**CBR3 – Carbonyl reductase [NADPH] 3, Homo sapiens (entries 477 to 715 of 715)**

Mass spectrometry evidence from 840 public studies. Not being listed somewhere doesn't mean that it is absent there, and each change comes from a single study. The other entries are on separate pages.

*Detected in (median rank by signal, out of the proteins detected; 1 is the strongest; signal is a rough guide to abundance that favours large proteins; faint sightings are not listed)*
- endothelial cells: no. 2700 of 4300 (1 study)
- LNCaP cells: no. 3400 of 6600 (3 studies, 1700 to 4400)
- HAP1 cells: no. 3600 of 7100 (7 studies, 2000 to 3900)
- MCF7 and T47D cells: no. 3600 of 7400 (1 study)
- MM6 cells: no. 3200 of 5900 (1 study)
- hepatic stellate cells: no. 3400 of 6400 (1 study)
- ES-2 cells: no. 2900 of 4800 (1 study)
- ARPE-19 cells: no. 3400 of 6600 (2 studies, 1600 to 5200)
- embryonic stem cells: no. 3600 of 7200 (3 studies, 2400 to 4900)
- HPNE cells: no. 3000 of 4900 (1 study)
- GP2d cells: no. 3600 of 6700 (1 study)
- AML blasts: no. 3100 of 5000 (1 study)
- exocrine pancreas parenchyma: no. 3400 of 5900 (1 study)
- aortic smooth muscle cells: no. 3200 of 5300 (1 study)
- cortical organoids: no. 3500 of 6100 (1 study)
- EGI-1 cells: no. 3400 of 5800 (1 study)
- A375R cells: no. 3400 of 5600 (1 study)
- Calu-3 cells (Homo sapiens with Severe acute respiratory syndrome coronavirus 2): no. 4000 of 7400 (1 study)
- A549 cells (Homo sapiens with Human adenovirus C serotype 5): no. 3500 of 5600 (1 study)
- iPSC-derived neurons: no. 4100 of 7600 (2 studies)
- NIH:OVCAR-3 cells: no. 3300 of 4900 (1 study)
- cultured breast cell line: no. 3900 of 6900 (1 study)
- iPSC-derived myoblasts: no. 3600 of 5700 (1 study)
- myocardium: no. 3700 of 6000 (1 study)
- KURAMOCHI cells: no. 3400 of 5100 (1 study)
- Flp-In T-REx 293 cells: no. 4300 of 8300 (1 study)
- Hep3B2.1-7 cells: no. 3900 of 6600 (1 study)
- Panc 10.05 cells: no. 3500 of 5500 (1 study)
- colorectal adenoma: no. 3800 of 6300 (2 studies, 3400 to 4200)
- DKFZ-BT40 cells: no. 3600 of 5600 (1 study)
- SW1990 cells: no. 4100 of 7000 (1 study)
- Caco-2 cells (Homo sapiens with Severe acute respiratory syndrome coronavirus 2): no. 4200 of 7400 (1 study)
- peripheral blood leukemia cells: no. 3700 of 5700 (2 studies, 3600 to 3900)
- Ishikawa cells: no. 4100 of 6800 (1 study)
- interventricular septum: no. 3700 of 5400 (1 study)
- bronchial epithelial cells (Homo sapiens with Severe acute respiratory syndrome-related coronavirus): no. 3700 of 5400 (1 study)
- SKM-1 cells: no. 3900 of 6000 (1 study)
- pancreatic neuroendocrine neoplasm: no. 4300 of 7000 (1 study)
- NCI-H1568 cells: no. 4400 of 7200 (1 study)
- LS180 cells: no. 5400 of 11000 (1 study)
- K029A cells: no. 4200 of 6600 (1 study)
- prostate cancer organoids: no. 4400 of 7100 (1 study)
- K562 cells: no. 4600 of 7700 (3 studies, 1800 to 4700)
- RS4;11 cells: no. 4100 of 5800 (1 study)
- embryoid bodies: no. 5100 of 9000 (1 study)
- Jurkat cells: no. 4700 of 7600 (4 studies, 4400 to 5000)
- OV81.2 cells: no. 4600 of 7200 (1 study)
- KYSE-270 cells: no. 5000 of 8300 (1 study)
- iPSC-derived microglia: no. 4500 of 6500 (1 study)
- prostate cancer cells: no. 5600 of 9600 (1 study)
- KBM-7 cells: no. 5000 of 7500 (1 study)
- Calu-3 cells: no. 5000 of 7400 (1 study)
- HCT116 cells: no. 5100 of 7600 (4 studies, 3100 to 6100)
- SNU-C5 cells: no. 5300 of 8000 (1 study)
- iPSC-derived astrocytes (Homo sapiens with JC polyomavirus): no. 5200 of 7600 (1 study)
- SNU-C5 cells (Homo sapiens with Escherichia coli): no. 5700 of 9100 (1 study)
- Merkel cell carcinoma xenograft tumor (Homo sapiens with Mus musculus): no. 7000 of 11000 (1 study)

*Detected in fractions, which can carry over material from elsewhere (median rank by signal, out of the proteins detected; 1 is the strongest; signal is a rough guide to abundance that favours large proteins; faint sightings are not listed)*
- fibroblasts, cytosol: no. 280 of 6100 (1 study)
- fibroblasts, cytosol (Homo sapiens with Murine respirovirus): no. 280 of 5900 (1 study)
- salivary pellicle, pellicle: no. 88 of 450 (1 study)
- foreskin fibroblasts, cytoplasm: no. 330 of 5900 (1 study)
- HEK293 cells, cytosol: no. 420 of 3500 (1 study)
- RKO cells, culture medium: no. 400 of 2200 (1 study)
- seminal plasma, extracellular vesicles: no. 410 of 2200 (1 study)
- MIA PaCa-2 cells, soluble fraction: no. 400 of 2000 (1 study)
- IMR-90 cells, insoluble fraction: no. 800 of 7300 (1 study)
- retina, extracellular vesicles: no. 340 of 1300 (1 study)
- Caco-2 cells, culture medium: no. 430 of 2000 (1 study)
- skin, cellular extract: no. 420 of 1500 (1 study)
- MDA-MB-231 cells, cytosol: no. 730 of 4200 (1 study)
- frontal cortex, sarkosyl-insoluble fraction: no. 550 of 2100 (1 study)
- engineered vascular tissue, soluble extract: no. 1200 of 8100 (1 study)
- breast adipose tissue, extracellular vesicles: no. 670 of 2300 (1 study)
- angular gyrus, sarkosyl-insoluble fraction: no. 900 of 4000 (1 study)
- HUVEC, culture medium: no. 800 of 3100 (1 study)
- bronchial epithelial cells, mucus: no. 1100 of 4000 (1 study)
- HEK293 cells, soluble fraction: no. 1100 of 4200 (1 study)
- nasal epithelial cells, mucus: no. 1100 of 4000 (1 study)
- engineered vascular tissue, ECM-enriched extract (guanidine): no. 1600 of 7800 (1 study)
- spinal cord, synaptoneurosomes: no. 1400 of 5500 (1 study)
- SW480 cells, culture medium: no. 1400 of 5100 (1 study)
- cerebral cortex, synaptoneurosomes: no. 1500 of 5400 (1 study)
- IMR-90 cells, soluble fraction: no. 1800 of 7100 (1 study)

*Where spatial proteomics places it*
- cytosol: U2OS cells, NCI-H1975 cells, Flp-In 293 cells, HEK293 cells, SGBS adipocytes, SGBS preadipocytes, A549 cells

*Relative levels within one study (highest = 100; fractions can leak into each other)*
- thyroid cancer cells 100, skin cancer cell lines 81, central nervous system cancer cell lines 65, bone cancer cell lines 54, down to biliary tract cancer cell lines 11
- MDA-MB-157 cells 100, BT-20 cells 97, CAL-51 cells 87, HCC1143 cells 70, down to MCF7 cells 35
- foreskin fibroblasts 100, induced pluripotent stem cells 18, embryoid bodies 12
- foreskin fibroblasts 100, embryonic stem cells 25, embryoid bodies 24
- foreskin fibroblasts 100, embryonic stem cells 47, embryoid bodies 37
- Caki-2 cells 100, A-498 cells 100, ACHN cells 45, ECRF24 cells 40, down to Caki-1 cells 13
- SET-2 cells 100, MM1 cells 49, OCI-AML5 cells 42, Mono-Mac-6 cells 41, down to NB4 cells 14
- G-361 cells 100, SK-MEL-3 cells 93, SK-MEL-1 cells 76, SH-4 cells 67, down to A375 cells 42
- COG-LL-394h cells 100, CCRF-HSB-2 cells 82, MHH-CALL-2 cells 80, NALM-16 cells 80, down to SEM cells 12
- TT cells 100, COR-L24 cells 57, SU.86.86 cells 43, KYSE-270 cells 14
- foreskin fibroblasts 100, embryonic stem cells 13, 2102Ep cells 10
- CAL-33 cells 100, SK-N-AS cells 17, HEK293T cells 16, Jurkat cells 11
- RPE1 cells 100, U2OS cells 9, HEK293T cells 7, HCT116 cells 5
- HuH-1 cells 100, SNU-387 cells 81, PLC/PRF/5 cells 41, PH5CH hepatocytes 31, down to Huh7 cells 7
- NCI-H2030 cells 100, SK-MEL-2 cells 57, SK-MEL-147 cells 39, BLM cells 34, down to Jurkat cells 8
- MIA PaCa-2 cells 100, HPAC cells 96, Panc 10.05 cells 33, SW1990 cells 27, down to PANC-1 cells 3
- HuH-1 cells 100, SNU-387 cells 80, PLC/PRF/5 cells 41, PH5CH-LTm cells 34, down to Huh7 cells 7
- NCI-H1437 cells culture medium 100, NCI-H1975 cells culture medium 39, NCI-H23 cells culture medium 28
- CaOV3 cells 100, SK-OV-3 cells 48, ES-2 cells 37, NIH:OVCAR-3 cells 33, down to OVSAHO cells 19
- fractions of neural stem cells: cytosol 100, whole 63, nucleus 20
- NOMO-1 cells 100, MOLM-16 cells 50, K562 cells 38
- MDA-MB-231 cells 100, BT-549 cells 72, MCF10A cells 1
- fractions of HEK293T cells: whole 100, microsomes 88, REEP5-positive ER membrane vesicles 43

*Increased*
- human A549 lung epithelial cells carrying an ISG15-promoter Renilla reporter (AIR cells); IFN-beta deltaS13 10x vs mock: 1.7-fold (n=3)
- human A549-ACE2 cells; SARS-CoV-2 infection (24 h) vs uninfected: 1.4-fold (n=2)
- conditioned medium of human adipocytes differentiated in culture from adipose-derived stem cells; HSL siRNA knockdown vs control GFP siRNA: 1.7-fold (n=8)
- human acute myeloid leukaemia cells; TGS1 knockdown vs control shRNA: 1.7-fold (n=3)
- cultured human brain endothelial cells; interferon gamma vs untreated: 1.7-fold (n=3)
- human BT-549 breast cancer cells vs human MCF-10A breast epithelial cells; BT-549 triple-negative breast cancer cells vs non-tumorigenic MCF-10A cells: 120-fold (n=9)
- human Calu-3 cells; SARS-CoV-2 infection (24 h) vs mock: 2.3-fold (n=3)
- colorectal cancer patient-derived organoid cells expanded in culture; interferon gamma (600 ng/ml, 48 h) vs DMSO vehicle control: 3.5-fold (n=3)
- cultured human cells; covalent PIN1 inhibitor CL41 vs DMSO: 3.2-fold (n=2)
- cultured human cells; covalent PIN1 inhibitor CL71 vs DMSO: 3.3-fold (n=2)
- cultured human cells; covalent PIN1 inhibitor CL74 vs DMSO: 2.4-fold (n=2)
- human neocortex-derived neuroepithelial stem cell cultures; 30 days of differentiation vs undifferentiated stem cells: 2.2-fold (n=3)
- human neocortex-derived neuroepithelial stem cell cultures; 60 days of differentiation vs undifferentiated stem cells: 3.2-fold (n=3)
- human neocortex-derived neuroepithelial stem cell cultures; 90 days of differentiation vs undifferentiated stem cells: 5.1-fold (n=3)
- human neocortex-derived neuroepithelial stem cell cultures; 120 days of differentiation vs undifferentiated stem cells: 4.5-fold (n=2)
- culture medium of human HaCaT keratinocytes; V8 protease (24 h) vs vehicle control: 4.1-fold (n=5)
- human HAP1 cells; USP18 knockout vs wild type, both treated with IFN: 3-fold (n=3)
- human HL-60 acute myeloid leukemia cells; venetoclax-azacitidine resistant subline vs parental: 1.7-fold (n=4)
- human HT29 colorectal cancer cells; PHD2 and GSTP1 double knockout vs control: 2.3-fold (n=3)
- human hiPSC-derived Ngn2-induced neurons vs human hiPSCs; Ngn2-induced neurons (18 days) vs hiPSCs: 6.5-fold (n=2)
- small extracellular vesicles from the supernatant of human iPSC-derived astrocytes; JC polyomavirus infection (day 21) vs mock infection: 1.7-fold (n=4)
- small extracellular vesicles from the supernatant of human iPSC-derived astrocytes; JC polyomavirus infection (day 28) vs mock infection: 1.6-fold (n=4)
- small extracellular vesicles from the supernatant of human iPSC-derived astrocytes; TNFα and IL-1β stimulation (14 days) vs unstimulated: 2.3-fold (n=5)
- human induced pluripotent stem cells differentiated into keratinocytes in culture; day 17 of differentiation vs day 0: 1.9-fold (n=5)
- human induced pluripotent stem cells differentiated into keratinocytes in culture; passage 0 vs day 17 of differentiation: 2.4-fold (n=5)
- human Ff-I01 iPSCs differentiated into hepatocyte-like cells in 2D culture; day 7 of differentiation vs day 0 iPSCs: 1.5-fold (n=3)
- human jejunal enteroids derived from adult stem cells; basal-out suspension culture vs Matrigel culture, both in differentiation medium for 6 days: 2.2-fold (n=4)
- human jejunal enteroids derived from adult stem cells; apical-out suspension culture vs Matrigel culture, both in differentiation medium for 6 days: 7.7-fold (n=4)
- lysosomes isolated by Lyso-IP from human K562 CRISPRi cells (total lysosomal extract); ATP6V1E1 knockdown vs non-targeting control: 1.3-fold (n=3)
- kidney organoids differentiated from human induced pluripotent stem cells; day 34 vs day 22 of differentiation: 1.6-fold (n=3)
- left ventricular myocardial tissue of human adults; aortic valve stenosis vs mitral valve regurgitation: 1.6-fold (n=17)
- fresh-frozen tumour tissue from patients with liver or bile duct cancers; hepatocellular carcinoma vs intrahepatic cholangiocarcinoma on normal liver: 4.3-fold (n=6)
- human MCF7 breast cancer cells; long-term estrogen-deprived (LTED) cells in their own estrogen-free medium vs parental cells in normal medium: 1.5-fold (n=3)
- human MDA-MB-231 breast cancer cells vs human MCF-10A breast epithelial cells; MDA-MB-231 triple-negative breast cancer cells vs non-tumorigenic MCF-10A cells: 170-fold (n=9)
- in vitro polarized macrophages derived from blood monocytes of healthy donors; M1 polarization (LPS + IFN-gamma) vs M2 polarization (IL-4 + IL-13): 1.8-fold (n=3)
- human NCI-H1944 lung adenocarcinoma cells; IFN-γ (24 h) vs no IFN-γ, both with negative control siRNA: 1.4-fold (n=3)
- human NCI-H1944 lung adenocarcinoma cells; IFN-γ (48 h) vs no IFN-γ, both with negative control siRNA: 1.5-fold (n=3)
- human NCI-H1944 lung adenocarcinoma cells; IFN-γ (24 h) vs no IFN-γ, both with PTP4A1 siRNA: 1.3-fold (n=3)
- human NCI-H1944 lung adenocarcinoma cells; IFN-γ (48 h) vs no IFN-γ, both with PTP4A1 siRNA: 1.3-fold (n=3)
- human NCI-H510 small cell lung cancer cells with doxycycline-inducible ONECUT2; ONECUT2 induction with doxycycline vs uninduced: 1.5-fold (n=4)
- pancreatic cells differentiated in vitro from human embryonic stem cell line HUES8; day 59 duct-like organoids vs day 13 pancreatic progenitors: 1.4-fold (n=3)
- human PaTu-8902 pancreatic cancer cells; 500 nM brequinar (7 days) vs DMSO: 1.5-fold (n=3)
- human PaTu-8902 pancreatic cancer cells; 5 uM brequinar (7 days) vs DMSO: 2-fold (n=3)
- human PC3 prostate cancer cells vs human RWPE-1 benign prostate epithelial cells; PC3 prostate cancer cells vs benign RWPE-1 cells, both in MEM: 7.2-fold (n=3)
- human RD embryonal rhabdomyosarcoma cells; STAU1 knockdown vs control: 1.6-fold (n=3)
- human RPTEC/TERT1 renal proximal tubular epithelial cells; FLCN knockout vs FLCN wild-type: 1.7-fold (n=3)
- human SH-SY5Y neuroblastoma cells; retinoic acid then retinoic acid plus TPA in 3% FBS for 6 days vs undifferentiated: 2.5-fold (n=3)
- human SU-DHL-6 diffuse large B cell lymphoma cells; EZH2 inhibitor vs DMSO: 1.6-fold (n=4)
- human SU-DHL-6 diffuse large B cell lymphoma cells; DOT1L inhibitor plus EZH2 inhibitor vs DMSO: 1.6-fold (n=4)
- post-mortem middle temporal lobe grey matter from human donors; early-onset Alzheimer's disease vs age-matched cognitively unimpaired younger controls: 1.7-fold (n=11)
- culture supernatant of human THP-1 cells; TNF plus cycloheximide (24 h) vs before treatment: quantified only in 24 h (n=4)

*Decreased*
- human A549 cells; NS1 G184R vs NS1 G184 virus (dsRNA-binding mutant, F103/M106 background): 1.5-fold (n=6)
- human A549 lung adenocarcinoma cells; dexamethasone (1 µM, 48 h) vs untreated: 1.7-fold (n=4)
- adrenal gland tissue from children; adrenocortical tumour vs normal adrenal tissue: 2-fold (n=32)
- extracellular vesicles isolated from human amniotic fluid; term vs second trimester gestation: 1.9-fold (n=6)
- human ASC/TERT1 adipose-derived mesenchymal stem cells carrying a control shRNA vector; osteogenic induction for 14 days vs growth medium (day 0), control shRNA cells: 1.6-fold (n=3)
- primary B cells isolated from human peripheral blood and cultured; EBV infection (2 days) vs uninfected: 2-fold (n=3)
- primary B cells isolated from human peripheral blood and cultured; EBV infection (4 days) vs uninfected: 2.4-fold (n=3)
- primary B cells isolated from human peripheral blood and cultured; EBV infection (7 days) vs uninfected: 2.8-fold (n=3)
- primary B cells isolated from human peripheral blood and cultured; EBV infection (14 days) vs uninfected: 4.2-fold (n=3)
- primary B cells isolated from human peripheral blood and cultured; EBV infection (28 days) vs uninfected: 4.6-fold (n=3)
- human C3A hepatocellular carcinoma cells; 3D culture vs 2D culture: 2.1-fold (n=3)
- cultured human cells; FBL knockdown vs scrambled control, 96 h: 1.3-fold (n=3)
- embryoid bodies differentiated from human hi12 iPSCs vs human hi12 induced pluripotent stem cells; embryoid bodies vs iPSCs: 1.4-fold (n=3)
- esophageal biopsies from people; active eosinophilic esophagitis vs controls without active disease: 1.5-fold (n=15)
- esophageal epithelial biopsies from adults; eosinophilic esophagitis vs healthy control: 1.6-fold (n=10)
- human HCC827 lung adenocarcinoma cells; gefitinib-resistant HCC827/GR vs parental HCC827: 1.9-fold (n=3)
- 3D spheroids of primary human hepatocytes; two weeks vs one week in culture, untreated: 2.1-fold (n=3)
- human HFFF-TERT fibroblasts; MG132 (from 2 h after infection) vs no MG132, in vaccinia virus infection at 12 h: 1.3-fold (n=3)
- human hTERT RPE-1 retinal pigment epithelial cells; ionizing radiation-induced senescence vs proliferating cells: 2.2-fold (n=4)
- induced hepatocytes differentiated from human iPSCs in culture vs human induced pluripotent stem cells; induced hepatocytes vs iPSCs, both control: quantified only in iPSC control (n=5)
- human iPSC-derived cells carrying doxycycline-inducible NGN2, cultured feeder-free; day 7 of neuronal induction vs undifferentiated iPSCs: quantified only in iPSC (n=3)
- human iPSC-derived cells carrying doxycycline-inducible NGN2, cultured feeder-free; day 14 of neuronal induction vs undifferentiated iPSCs: quantified only in iPSC (n=3)
- human induced pluripotent stem cells 201B7 vs human dermal fibroblasts HDF1388 in culture; iPSC 201B7 vs parental dermal fibroblasts: 110-fold (n=3)
- infrarenal abdominal aorta tissue from human adults; aneurysm tissue without thrombus vs control aorta: 4.1-fold (n=5)
- macrophages differentiated from human induced pluripotent stem cells; IFNγ plus LPS vs IL-4 (48 h): 1.8-fold (n=3)
- human Ff-I01 iPSCs differentiated into hepatocyte-like cells in 2D culture; day 13 of differentiation vs day 0 iPSCs: 2-fold (n=3)
- human K029A melanoma cells; chronic BRAF-inhibitor resistant vs parental, both DMSO-treated: 2-fold (n=3)
- immortalized human KM155C25 skeletal muscle satellite cells; differentiation day 2 (48 h) vs proliferating myoblasts (day -1): 1.3-fold (n=3)
- immortalized human KM155C25 skeletal muscle satellite cells; differentiation day 3 (72 h) vs proliferating myoblasts (day -1): 1.3-fold (n=3)
- immortalized human KM155C25 skeletal muscle satellite cells; differentiation day 4 (96 h) vs proliferating myoblasts (day -1): 1.3-fold (n=3)
- liver tissue from patients with hepatocellular carcinoma; hepatocellular carcinoma tumor vs adjacent non-tumor tissue: 2.1-fold (n=124)
- immune cell-depleted cell pellets (tumor, hepatocyte and stromal cells) from liver tissue of patients with hepatocellular carcinoma; hepatocellular carcinoma tumor vs adjacent non-tumorous liver: 1.7-fold (n=29)
- human LNCaP prostate cancer cells vs human RWPE-1 benign prostate epithelial cells; LNCaP prostate cancer cells vs benign RWPE-1 cells, both in MEM: 2.1-fold (n=3)
- human LNCaP cells grown in charcoal-stripped serum medium; 10 nM R1881 vs ethanol vehicle: 1.6-fold (n=3)
- airway cells laser-microdissected from human lung tissue sections; fibrotic uninvolved airways vs non-fibrotic control airways: quantified only in Non-fibrotic (n=6)
- serum-free culture medium of human MDA-MB-231 breast cancer cells; palbociclib (7 days) vs DMSO: 1.4-fold (n=3)
- monocyte-derived myeloid cells from healthy human blood donors; CAF-induced MDSC vs immature dendritic cells: 1.6-fold (n=3)
- human POE Ewing sarcoma cells with doxycycline-inducible EWSR1-FLI1 shRNA; doxycycline-induced EWSR1-FLI1 knockdown vs untreated: 1.5-fold (n=3)
- in vitro differentiated human SGBS adipocytes; rosiglitazone vs DMSO (4 days): 1.5-fold (n=4)
- in vitro differentiated human SGBS adipocytes; 10 µM TBBPS vs DMSO (4 days): 1.5-fold (n=4)
- in vitro differentiated human SGBS adipocytes; rosiglitazone vs DMSO (8 days): 2.1-fold (n=3)
- in vitro differentiated human SGBS adipocytes; 10 µM TBBPS vs DMSO (8 days): 2-fold (n=4)
- in vitro differentiated human SGBS adipocytes; 10 µM TCBPS vs DMSO (8 days): 1.8-fold (n=4)
- full-thickness skin biopsies from leg wounds of healthy older adults; 2 days after wounding vs 1 day after wounding: 1.6-fold (n=14)
- full-thickness skin biopsies from leg wounds of healthy older adults; 7 days after wounding vs 1 day after wounding: 1.6-fold (n=14)
- human SK-N-BE2 neuroblastoma cells expressing Cas9; MPP8 knockout vs non-targeting control: quantified only in NTC control (n=3)
- human SKOV3-IP1 ovarian cancer cells; 500 nM decitabine vs untreated: 2.1-fold (n=3)
- sonicate fluid from arthroplasty components removed at revision surgery from people; periprosthetic joint infection vs non-infectious arthroplasty failure: 1.8-fold (n=24)
- human SW620 colorectal adenocarcinoma cells vs human SW480 colorectal adenocarcinoma cells; SW620 vs SW480 cells: 3.7-fold (n=3)
- human THP-1 cells; Semliki Forest virus infection vs mock: 2.1-fold (n=4)
- human naive pluripotent stem cells differentiated in 2D culture toward trophectoderm; 2% DMSO vs N2B27 medium without DMSO: 2.1-fold
- human UM-Chor1 chordoma cells expressing Cas9; TBXT-inhibiting DARPin D4 vs control DARPin E3_5, both with non-targeting sgRNA: 1.8-fold (n=3)
- tissue-engineered human veins; reconditioning with whole blood vs decellularized: 2.8-fold (n=15)

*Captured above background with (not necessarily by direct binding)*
- glutathione-Sepharose pull-downs from human 293T cell lysate; GST-Spike tail (1237-1273) pull-down vs GST alone: quantified only in Full tail (n=3)
- streptavidin pull-downs from a human pancreatic cell line (KP4, Suit-2 or h6c7) expressing BirA* constructs; BirA*-KRasG12V pull-down vs BirA* alone, cells on plastic dishes: quantified only in KRas plastic (n=3)

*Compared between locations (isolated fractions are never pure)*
- Homo sapiens; embryonal carcinoma cells vs foreskin fibroblasts: 6.9-fold lower (n=3)
- Homo sapiens CD4+ T cells; nucleus vs cytosol, resting cells: 6.3-fold lower (n=3)
- Homo sapiens CD4+ T cells; membrane/organelle fraction vs cytosol, resting cells: 2.9-fold lower (n=3)
- Homo sapiens; embryonic stem cells vs foreskin fibroblasts: 7.7-fold lower (n=3)
- Homo sapiens; fibroblasts vs iPSCs: 5.4-fold higher (n=3)
- Homo sapiens; foreskin fibroblasts vs H9 embryonic stem cells: 3.9-fold higher (n=3)
- Homo sapiens; foreskin fibroblasts vs HS980 embryonic stem cells: 2.1-fold higher (n=3)
- Homo sapiens foreskin fibroblasts; nuclear vs cytoplasmic fraction, mock-infected: 13-fold lower (n=3)
- FFPE IDH-wild-type glioblastoma tissue sections; red HAVOC partition vs bulk section: 2-fold lower (n=3)
- FFPE IDH-wild-type glioblastoma tissue sections; yellow vs red HAVOC partition: 2.3-fold higher (n=3)
- Homo sapiens; immortalized HCMEC/D3 cells vs primary HBMVEC: 1.7-fold lower (n=3)
- Homo sapiens HEK293F cells; nuclear fraction vs cytoplasmic fraction: quantified only in cytoplasm input (n=4)
- Homo sapiens; hepatic stellate cells vs hepatocytes: 8.7-fold lower (n=3)
- Homo sapiens; HepG2 cells vs PH5CH hepatocytes: 3.3-fold lower (n=3)
- Homo sapiens; HUVECs vs iPSCs: 5-fold higher (n=3)
- Homo sapiens; KURAMOCHI vs CAOV3 cells: 3.1-fold lower (n=6)
- Homo sapiens; liver sinusoidal endothelial cells vs hepatocytes: 6.1-fold lower (n=3)
- Homo sapiens; monocytes vs CD8+ T cells: 6.6-fold lower (n=4)
- human neural stem cells; nucleus vs whole cell input: 3.1-fold lower (n=4)
- human neural stem cells; nucleus vs cytosol: 4.4-fold lower (n=4)
- Homo sapiens; stroma vs tumor epithelium: 1.5-fold higher (n=15)
- Homo sapiens; PC3 vs 22RV1 cells, both vehicle controls in full medium: 1.7-fold higher (n=2)
- Homo sapiens; fibroblast-like synoviocytes vs mesenchymal stromal cells: 3.8-fold higher (n=5)
- laser-microdissected formalin-fixed post-mortem human brain tissue; white matter vs cortex in control brain: 3.7-fold higher (n=3)

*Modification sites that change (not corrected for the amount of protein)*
- S197 phosphorylation (O75828): human HaCaT cells; 10% serum (10 min) vs untreated: 7.4-fold lower (n=4)
- S30 phosphorylation (O75828): human ML-1 cells; 10% serum (10 min) vs untreated: 2.2-fold lower (n=4)